**hutI Imidazolonepropionase, Bacteroides thetaiotaomicron**

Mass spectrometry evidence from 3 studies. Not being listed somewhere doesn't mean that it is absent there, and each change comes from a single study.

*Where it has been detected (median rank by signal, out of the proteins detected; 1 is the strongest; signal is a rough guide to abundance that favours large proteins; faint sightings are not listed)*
cultured cells [no. 860 of 1800 (2 studies, 390 to 1300)]

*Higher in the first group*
Bacteroides thetaiotaomicron grown anaerobically in mGAM medium | co-culture with Agathobacter rectalis vs mono-culture | 2x (n=4)

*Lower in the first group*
whole cells of Bacteroides thetaiotaomicron VPI-5482 | BT1221 (G6PDH) deletion vs wild type | 2.1x (n=6)
whole cells of Bacteroides thetaiotaomicron VPI-5482 | ppGpp0 in rokA deletion vs rokA deletion alone | 1.6x (n=5)